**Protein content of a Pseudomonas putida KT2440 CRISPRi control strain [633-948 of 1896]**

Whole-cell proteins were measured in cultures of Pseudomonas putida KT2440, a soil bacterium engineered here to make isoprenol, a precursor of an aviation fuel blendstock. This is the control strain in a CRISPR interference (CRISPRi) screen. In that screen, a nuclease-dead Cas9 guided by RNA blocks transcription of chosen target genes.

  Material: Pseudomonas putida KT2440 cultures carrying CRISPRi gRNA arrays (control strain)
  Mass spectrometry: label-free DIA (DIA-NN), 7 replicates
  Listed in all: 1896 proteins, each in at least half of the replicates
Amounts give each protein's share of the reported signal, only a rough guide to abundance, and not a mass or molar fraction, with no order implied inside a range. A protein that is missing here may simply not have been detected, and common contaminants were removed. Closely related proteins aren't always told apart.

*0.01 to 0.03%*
  aapP – General amino acid ABC transporter, ATP-binding protein [Q88NB2]
  aer-1 – Aerotaxis receptor Aer-1 [Q88KN3]
  algC – Phosphomannomutase/phosphoglucomutase [Q88C93]
  algN – Sigma factor algU regulatory protein AlgN [Q88MY9]
  algP – Alginate regulatory protein AlgP [Q88RD8]
  amgK – N-acetylmuramate/N-acetylglucosamine kinase [Q88QT3]
  amtB – Ammonium transporter [Q88CE8]
  apeB – Probable M18 family aminopeptidase 2 [Q88M44]
  apt – Adenine phosphoribosyltransferase [Q88F33]
  argA – Amino-acid acetyltransferase [P0A0Z9]
  aspA – Aspartate ammonia-lyase [Q88C45]
  astD – N-succinylglutamate 5-semialdehyde dehydrogenase [Q88EI4]
  atpE – ATP synthase subunit c [Q88BW9]
  betA – Oxygen-dependent choline dehydrogenase [Q88CW6]
  betB – Betaine aldehyde dehydrogenase [Q88CW7]
  bioD – ATP-dependent dethiobiotin synthetase BioD [Q88QW8]
  bkdB – 2-oxoisovalerate dehydrogenase, lipoamide acyltransferase component [Q88EQ0]
  cafA – Cytoplasmic axial filament protein [Q88PB3]
  ccoP-1 – Cbb3-type cytochrome c oxidase subunit [Q88F41]
  chev-2 – Chemotaxis protein CheV [Q88L09]
  cheV-3 – Chemotaxis protein CheV [Q88ER0]
  cheY – Chemotaxis protein CheY [Q88EW2]
  csdA – Probable cysteine desulfurase [Q9Z408]
  cspD – Cold-shock protein CspD [Q88FS3]
  cstA – Carbon starvation protein CstA [Q88E27]
  cysE – Serine O-acetyltransferase [Q88PL0]
  cysM – Cysteine synthase [Q88MC0]
  darP – Dual-action ribosomal maturation protein DarP [Q88PA9]
  dbpA – ATP-dependent RNA helicase DbpA [Q88D75]
  dcd – dCTP deaminase [Q88NV4]
  def1 – Peptide deformylase 1 [Q88RR1]
  dnaX – DNA polymerase III, gamma and tau subunits [Q88F30]
  elbB – Enhancing lycopene biosynthesis protein 2 [Q88CG1]
  emrA – Multidrug efflux MFS membrane fusion protein [Q88H16]
  engB – Probable GTP-binding protein EngB [Q88RK5]
  fabZ – 3-hydroxyacyl-[acyl-carrier-protein] dehydratase FabZ [Q88MG9]
  fadA – 3-ketoacyl-CoA thiolase [Q88L01]
  fadAx – 3-ketoacyl-CoA thiolase [Q88KS4]
  fadB1x – Enoyl-CoA hydratase/isomerase FadB1x [Q88KS2]
  fkpB – Peptidyl-prolyl cis-trans isomerase [Q88Q90]
  fleN – Site-determining protein [Q88EW0]
  fliN – Flagellar motor switch protein FliN [Q88EU6]
  fmt – Methionyl-tRNA formyltransferase [Q88RR2]
  folP – Dihydropteroate synthase [Q88DV2]
  fruK – Phosphofructokinase [Q88PQ4]
  fruR – Fructose transport system repressor FruR [Q88PQ6]
  ftsE – Cell division ABC transporter, ATP-binding protein FtsE [Q88CS0]
  fumC – Fumarate hydratase class II [Q88M20]
  gad – Guanine aminohydrolase [Q88F18]
  gcd – Glucose dehydrogenase (Pyrroloquinoline-quinone) [Q88MX4]
  gcvT – Aminomethyltransferase [Q88CI7]
  glnD – Bifunctional uridylyltransferase/uridylyl-removing enzyme [Q88MI2]
  gloA – Lactoylglutathione lyase [Q88GF8]
  glpE – Thiosulfate sulfurtransferase GlpE [Q88QT9]
  greA – Transcription elongation factor GreA [Q88DU7]
  hemC – Porphobilinogen deaminase [Q88RE5]
  hemE – Uroporphyrinogen decarboxylase [Q88CV6]
  hisB – Imidazoleglycerol-phosphate dehydratase [Q88R45]
  hisF – Imidazole glycerol phosphate synthase subunit HisF [Q88R41]
  hisH – Imidazole glycerol phosphate synthase subunit HisH [Q88R44]
  hisI – Phosphoribosyl-AMP cyclohydrolase [Q88D15]
  hsdM – Type I restriction-modification system, M subunit [Q88DS8]
  ihfA – Integration host factor subunit alpha [P0A126]
  ilvA-2 – L-threonine dehydratase [Q88CN1]
  ispH – 4-hydroxy-3-methylbut-2-enyl diphosphate reductase [Q88Q89]
  kdsA1 – 2-dehydro-3-deoxyphosphooctonate aldolase 1 [Q88MG0]
  kdsA2 – 2-dehydro-3-deoxyphosphooctonate aldolase 2 [Q88LX0]
  kdsB – 3-deoxy-manno-octulosonate cytidylyltransferase [Q88LM7]
  ligA – DNA ligase [Q88F25]
  lipA – Lipoyl synthase [Q88DM5]
  lipB – Octanoyltransferase [Q88DM4]
  lnt – Apolipoprotein N-acyltransferase [Q88DN4]
  lolA – Outer-membrane lipoprotein carrier protein [Q88FS9]
  lptA – Lipopolysaccharide export system protein LptA [Q88P98]
  lpxA – Acyl-[acyl-carrier-protein]--UDP-N-acetylglucosamine O-acyltransferase [Q88MG8]
  mcpG – Methyl-accepting chemotaxis protein McpG [Q88N45]
  mcpQ – Methyl-accepting chemotaxis protein McpQ [Q88D09]
  metF – Methylenetetrahydrofolate reductase [Q88D51]
  metN1 – Methionine import ATP-binding protein MetN 1 [Q88RL5]
  metR-1 – Transcriptional activator MetR [Q88NZ0]
  minE – Cell division topological specificity factor [Q88M43]
  mmsA-1 – Methylmalonate-semialdehyde dehydrogenase [Q88Q97]
  mnmG – tRNA uridine 5-carboxymethylaminomethyl modification enzyme MnmG [Q88RW8]
  mqo3/mqo2 – Probable malate:quinone oxidoreductase 3 [Q88IS4]
  msbA – ATP-dependent lipid A-core flippase [Q88D92]
  msrA – Peptide methionine sulfoxide reductase MsrA [Q88QZ8]
  mupP – N-acetylmuramic acid 6-phosphate phosphatase [Q88M11]
  murD – UDP-N-acetylmuramoylalanine--D-glutamate ligase [Q88N78]
  nadB – L-aspartate oxidase [Q88MZ2]
  nadC – Nicotinate-nucleotide pyrophosphorylase [Q88PR1]
  nagZ – Beta-hexosaminidase [Q88KZ4]
  nrdB – Ribonucleoside-diphosphate reductase subunit beta [Q88NN0]
  nspC – Carboxynorspermidine/carboxyspermidine decarboxylase [Q88IS0]
  nudE – ADP compound hydrolase [Q88R74]
  nuoE – NADH dehydrogenase I, E subunit [Q88FH4]
  omlA – Outer membrane protein assembly factor BamE [Q88DT8]
  panC – Pantothenate synthetase [Q88DW8]
  parC – DNA topoisomerase 4 subunit A [Q88DB5]
  parE – DNA topoisomerase 4 subunit B [Q88DB2]
  pcaR – Pca regulon regulatory protein [Q88N41]
  pcnB – Poly(A) polymerase I [Q88DX1]
  pdxJ – Pyridoxine 5'-phosphate synthase [Q88MY2]
  pfrA – Transcriptional regulator PfrA [Q88RE1]
  phoQ – Histidine kinase [Q88NM0]
  pip – Proline iminopeptidase [Q88D01]
  ppc – Phosphoenolpyruvate carboxylase [Q88MR4]
  ppnP – Pyrimidine/purine nucleoside phosphorylase [Q88F51]
  PP_0088 – Luciferase-like monooxygenase [Q88RP1]
  PP_0112 – ABC transporter, periplasmic binding protein, putative [Q88RL7]
  PP_0116 – Lipoprotein, putative [Q88RL3]
  PP_0167 – Toxin secretion ATP-binding protein [Q88RG3]
  PP_0183 – Glutathione S-transferase family protein [Q88RE7]
  PP_0354 – CBS domain protein [Q88QY0]
  PP_0370 – Acyl-CoA dehydrogenase family protein [Q88QW4]
  PP_0428 – HIT family protein [Q88QR0]
  PP_0584 – Methyl-accepting chemotaxis transducer [Q88QB0]
  PP_0591 – Adenine deaminase [Q88QA3]
  PP_0592 – Oxidoreductase, short chain dehydrogenase/reductase family [Q88QA2]
  PP_0596 – Beta-alanine--pyruvate transaminase [Q88Q98]
  PP_0640 – ATPase AAA-type core domain-containing protein [Q88Q58]
  PP_0658 – Homocysteine S-methyltransferase family protein [Q88Q40]
  PP_0693 – Chromosome partitioning protein ParA [Q88Q05]
  PP_0712 – ADP/GDP-polyphosphate phosphotransferase [Q88PY6]
  PP_0756 – Phospholipid/glycerol acyltransferase domain-containing protein [Q88PU2]
  PP_0759 – Peptidase M48 domain-containing protein [Q88PT9]
  PP_0768 – Response regulator/TPR domain protein [Q88PT0]
  PP_0799 – Porin, putative [Q88PP9]
  PP_0824 – Phosphate ABC transporter, periplasmic phosphate-binding protein, putative [Q88PM6]
  PP_0852 – Transcriptional regulator, Cro/CI family [Q88PJ8]
  PP_0888 – Response regulator [Q88PG2]
  PP_0909 – Imelysin-like domain-containing protein [Q88PE1]
  PP_0925 – Acyl-CoA dehydrogenase [Q88PC5]
  PP_0949 – Nucleotide-binding protein PP_0949 [Q88PA1]
  PP_0957 – Arabinose 5-phosphate isomerase [Q88P95]
  PP_1016 – Sugar ABC transporter, permease protein [Q88P37]
  PP_1056 – Iron-chelator utilization protein, putative [Q88NZ7]
  PP_1057 – Transcriptional regulator, PadR family [Q88NZ6]
  PP_1060 – Glutamate synthase, large subunit, putative [Q88NZ3]
  PP_1068 – Amino acid ABC transporter, ATP-binding protein [Q88NY5]
  PP_1098 – ATP-binding protein, Mrp/Nbp35 family [Q88NV6]
  PP_1111 – Synthetase, putative [Q88NU3]
  PP_1134 – FAD-dependent protein C-terminal domain-containing protein [Q88NS1]
  PP_1190 – DUF1456 family protein [Q88NL7]
  PP_1230 – DUF945 domain-containing protein [Q88NH9]
  PP_1235 – AhpC/TSA family protein [Q88NH4]
  PP_1236 – Glycine cleavage system transcriptional repressor, putative [Q88NH3]
  PP_1322 – Lipoprotein, putative [Q88N90]
  PP_1347 – Glutathione S-transferase family protein [Q88N68]
  PP_1352 – Nucleotide-binding protein PP_1352 [P59560]
  PP_1389 – Oxaloacetate decarboxylase [Q88N27]
  PP_1392 – NAD-binding protein, putative [Q88N24]
  PP_1476 – YaeQ family protein [Q88MU2]
  PP_1481 – Betaine aldehyde dehydrogenase, putative [Q88MT7]
  PP_1499 – Flavohemoglobin expression-modulating QEGLA motif protein [Q88MS0]
  PP_1518 – DUF4197 domain-containing protein [Q88MQ2]
  PP_1616 – D-isomer specific 2-hydroxyacid dehydrogenase family protein [Q88MF5]
  PP_1646 – Thioredoxin, putative [Q88MC7]
  PP_1720 – Alcohol dehydrogenase, zinc-containing [Q88M54]
  PP_1726 – ABC transporter, periplasmic binding protein [Q88M48]
  PP_1752 – Polyphosphate kinase-2-related domain-containing protein [Q88M23]
  PP_1756 – DUF2059 domain-containing protein [Q88M19]
  PP_1763 – Oxidoreductase, short chain dehydrogenase/reductase family [Q88M12]
  PP_1779 – Lipopolysaccharide ABC export system, ATP-binding protein [Q88LZ7]
  PP_1789 – Hydrolase, haloacid dehalogenase-like family [Q88LY7]
  PP_1821 – Glutathione S-transferase family protein [Q88LV6]
  PP_1845 – Enoyl-CoA hydratase/isomerase family protein [Q88LT2]
  PP_1866 – Phospho-2-dehydro-3-deoxyheptonate aldolase, class II [Q88LR3]
  PP_1895 – ABC transporter, ATP-binding protein [Q88LN4]
  PP_1908 – Peptidase, putative [Q88LM2]
  PP_1910 – Large ribosomal RNA subunit accumulation protein YceD [Q88LM0]
  PP_1987 – Methlytransferase, UbiE/COQ5 family [Q88LE6]
  PP_2132 – Universal stress protein [Q88L05]
  PP_2161 – Chromosome partitioning protein ParA [Q88KX8]
  PP_2182 – ProQ/FinO domain-containing protein [Q88KV7]
  PP_2187 – Universal stress protein family [Q88KV2]
  PP_2189 – DUF883 domain-containing protein [Q88KV0]
  PP_2238 – Peptidase, M24 family protein [Q88KQ2]
  PP_2292 – Uncharacterized protein [Q88KJ8]
  PP_2310 – Methyl-accepting chemotaxis transducer [Q88KI0]
  PP_2320 – L,D-TPase catalytic domain-containing protein [Q88KH0]
  PP_2331 – Inactive transglutaminase fused to 7 transmembrane helices [Q88KF9]
  PP_2337 – Aconitate isomerase [Q88KF3]
  PP_2356 – Phytochrome family protein, putative [Q88KD4]
  PP_2364 – Peptidase M14 domain-containing protein [Q88KC6]
  PP_2370 – DUF934 domain-containing protein [Q88KC0]
  PP_2396 – DUF4174 domain-containing protein [Q88K95]
  PP_2442 – UPF0502 protein PP_2442 [Q88K50]
  PP_2488 – Succinic-semialdehyde dehydrogenase, putative [Q88K05]
  PP_2601 – Transcriptional regulator, IclR family [Q88JP8]
  PP_2685 – Peptidase [Q88JG4]
  PP_2792 – DUF6285 domain-containing protein [Q88J57]
  PP_2793 – Acyl-CoA dehydrogenase family protein [Q88J56]
  PP_2827 – Alcohol dehydrogenase, zinc-containing [Q88J22]
  PP_2867 – Pyridine nucleotide-disulphide oxidoreductase family protein [Q88IY2]
  PP_2932 – Amidase family protein [Q88IR7]
  PP_2933 – Glutathione S-transferase family protein [Q88IR6]
  PP_3095 – Chaperone-associated ATPase, putative [Q88IA4]
  PP_3128 – Exopolysaccharide biosynthesis/transport protein, putative [Q88I73]
  PP_3145 – DUF3313 domain-containing protein [Q88I56]
  PP_3146 – Oxidoreductase, putative [Q88I55]
  PP_3148 – Glutamine synthetase, putative [Q88CJ7]
  PP_3248 – Dyp-type peroxidase family protein [Q88HV5]
  PP_3382 – Gluconate dehydrogenase cytochrome c subunit, putative [Q88HH6]
  PP_3383 – Gluconate dehydrogenase, putative [Q88HH5]
  PP_3384 – Gluconate 2-dehydrogenase gamma subunit [Q88HH4]
  PP_3415 – Transcriptional regulator, LacI family [Q88HE5]
  PP_3530 – S-ureidoglycine aminohydrolase [Q88H35]
  PP_3603 – Transcriptional regulator, GntR family [Q88GW4]
  PP_3649 – Transcriptional regulator, GntR family [Q88GR9]
  PP_3742 – Glutathione S-transferase family protein [Q88GI1]
  PP_3754 – Beta-ketothiolase [Q88GH0]
  PP_3768 – Shikimate 5-dehydrogenase/quinate 5-dehydrogenase family protein [Q88GF6]
  PP_3922 – SohB protein, peptidase U7 family [Q88G04]
  PP_4198 – OmpA family protein [Q88FA0]
  PP_4310 – Hydantoin racemase, putative [Q88EZ0]
  PP_4315 – Phenazine biosynthesis protein, PhzF family [Q88EY5]
  PP_4316 – D-isomer specific 2-hydroxyacid dehydrogenase family protein [Q88EY4]
  PP_4515 – Transcriptional regulator, MarR family [Q88EF0]
  PP_4563 – S1 motif domain-containing protein [Q88EA3]
  PP_4573 – ATPase, AAA family [Q88E93]
  PP_4583 – Peptidase, putative [Q88E83]
  PP_4588 – Nitroreductase family protein [Q88E78]
  PP_4639 – CobW/P47K family protein [Q88E29]
  PP_4646 – Ferredoxin--NADP+ reductase, putative [Q88E22]
  PP_4682 – Lipoprotein, putative [Q88DY6]
  PP_4766 – ATP-dependent RNA helicase, DEAD box family [Q88DQ7]
  PP_4770 – DUF2076 domain-containing protein [Q88DQ3]
  PP_4776 – Transcriptional regulator, AsnC family [Q88DP7]
  PP_4862 – Oxidoreductase, short chain dehydrogenase/reductase family [Q88DG3]
  PP_4870 – Azurin [Q88DF5]
  PP_4881 – Iron ABC transporter, periplasmic iron-binding protein, putative [Q88DE5]
  PP_4888 – Methyl-accepting chemotaxis transducer, putative [Q88DD9]
  PP_4910 – Histidine kinase [Q88DB7]
  PP_4911 – ABC-type transport auxiliary lipoprotein component domain-containing protein [Q88DB6]
  PP_4919 – MutT/nudix family protein [Q88DA8]
  PP_4931 – FAD dependent oxidoreductase domain-containing protein [Q88D96]
  PP_4937 – Toluene tolerance protein [Q88D90]
  PP_4950 – Metalloprotease TldD/E C-terminal domain-containing protein [Q88D77]
  PP_5055 – Rhodanese domain protein [Q88CX5]
  PP_5084 – Penicillin-binding protein [Q88CU6]
  PP_5127 – Ribosomal RNA large subunit methyltransferase I [Q88CQ3]
  PP_5153 – Fumarylacetoacetate hydrolase family protein [Q88CM7]
  PP_5182 – Aminotransferase, class III [Q88CJ8]
  PP_5206 – Membrane fusion protein [Q88CH5]
  PP_5231 – Hydrolase, haloacid dehalogenase-like family [Q88CF0]
  PP_5278 – Aldehyde dehydrogenase family protein [Q88CA3]
  PP_5283 – Periplasmic dipeptide-binding protein, putative [Q88C98]
  PP_5304 – Lipoprotein, putative [Q88C79]
  PP_5324 – Response regulator [Q88C59]
  PP_5353 – Tim44-like domain-containing protein [Q88C30]
  PP_5365 – Cyclopropane-fatty-acyl-phospholipid synthase, putative [Q88C18]
  PP_5392 – Beta-propeller fold lactonase family protein [Q88BZ1]
  pqqB – Coenzyme PQQ synthesis protein B [Q88QV5]
  prmB – 50S ribosomal protein L3 glutamine methyltransferase [Q88LV0]
  proC-1 – Pyrroline-5-carboxylate reductase [Q88GE6]
  ptsN – Phosphotransferase system, nitrogen regulatory IIA protein [Q88PA0]
  ptxS – HTH-type transcriptional regulator PtxS [Q88HH7]
  pyrF – Orotidine 5'-phosphate decarboxylase [Q88LW2]
  queA – S-adenosylmethionine:tRNA ribosyltransferase-isomerase [Q88PL8]
  rhdA-2 – Sulfurtransferase [Q88DC0]
  ribA – GTP cyclohydrolase-2 [Q88QH1]
  rlmB – 23S rRNA (guanosine-2'-O-)-methyltransferase RlmB [Q88DE7]
  rmd – Oxidoreductase Rmd [Q88LX7]
  rnt – Ribonuclease T [Q88NW8]
  rpiA – Ribose-5-phosphate isomerase A [Q88CN0]
  rpoN – RNA polymerase sigma-54 factor [P0A171]
  rpoS – RNA polymerase sigma factor RpoS [Q88ME8]
  rsmA – Ribosomal RNA small subunit methyltransferase A [Q88QT6]
  rsmG – Ribosomal RNA small subunit methyltransferase G [P0A124]
  rsmH – Ribosomal RNA small subunit methyltransferase H [Q88N84]
  secF – Protein-export membrane protein SecF [Q88PL4]
  smpB – SsrA-binding protein [Q88DT6]
  sspA – Stringent starvation protein A [Q88N92]
  tal – Transaldolase [Q88KX1]
  tgt – Queuine tRNA-ribosyltransferase [Q88PL7]
  thiD – Phosphomethylpyrimidine kinase [Q88DP2]
  thiO – Glycine oxidase [Q88Q83]
  thrB – Homoserine kinase [Q88RK8]
  tolQ – Biopolymer transport protein TolQ [Q88NI8]
  trkA – Potassium uptake protein TrkA [Q88RR4]
  trmA – tRNA/tmRNA (uracil-C(5))-methyltransferase [Q88E14]
  trmB – tRNA (guanine-N(7)-)-methyltransferase [Q88CS7]
  tsaD – tRNA N6-adenosine threonylcarbamoyltransferase [Q88QU6]
  ttg2A – Toluene tolerance ABC efflux transporter, ATP-binding protein [Q88P94]
  ttg2C – Toluene tolerance ABC transporter, periplasmic substrate-binding protein [Q88P92]
  ttgB – Probable efflux pump membrane transporter TtgB [Q88N31]
  ubiD – 3-octaprenyl-4-hydroxybenzoate carboxy-lyase [Q88CG8]
  ureG – Urease accessory protein UreG [Q88J00]
  vacJ – VacJ lipoprotein [Q88KX6]
  xdhB – Xanthine dehydrogenase, XdhB subunit [Q88F20]
  ydiJ – D-2-hydroxyglutarate dehydrogenase [Q88EH0]
  zapE – Cell division protein ZapE [Q88NA0]

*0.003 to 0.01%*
  bglX – Periplasmic beta-glucosidase [Q88N13]
  cti – Esterified fatty acid cis/trans isomerase [Q88KB4]
  cysA – Sulfate/thiosulfate import ATP-binding protein CysA [Q88CL2]
  dnaE – DNA-directed DNA polymerase [Q88MG5]
  flgL – Flagellar hook-associated protein FlgL [Q88ES3]
  fliM – Flagellar motor switch protein FliM [Q88EU5]
  mgtB – Magnesium-translocating P-type ATPase [Q88JK4]
  pilH – Type IV pili response regulator PilH [Q88D37]
  PP_0002 – Uncharacterized protein PP_0002 [P0A149]
  PP_0657 – Amino acid ABC transporter, periplasmic amino acid-binding protein, putative [Q88Q41]
  PP_0848 – Donor of Fe2+ and regulator of cysteine desulfurase activity [Q88PK2]
  PP_0956 – Phosphatase, YrbI family [Q88P96]
  PP_0982 – Lipopolysaccharide export system permease protein LptF [Q88P71]
  PP_1131 – Outer membrane lipoprotein, putative [Q88NS3]
  PP_1372 – AAA+ ATPase domain-containing protein [Q88N44]
  PP_1488 – Methyl-accepting chemotaxis transducer [Q88MT0]
  PP_1663 – Dehydrogenase [Q88MB1]
  PP_2052 – Hydrolase, haloacid dehalogenase-like family [Q88L83]
  PP_2081 – Putative phosphoenolpyruvate synthase regulatory protein [Q88L54]
  PP_4200 – Solute-binding protein family 3/N-terminal domain-containing protein [Q88F98]
  PP_5112 – Zinc protease, putative [Q88CR8]
  prfA – Peptide chain release factor 1 [Q88PW5]
  ribF – Riboflavin biosynthesis protein [Q88Q93]
  rsmC – Ribosomal RNA small subunit methyltransferase C [Q88PT7]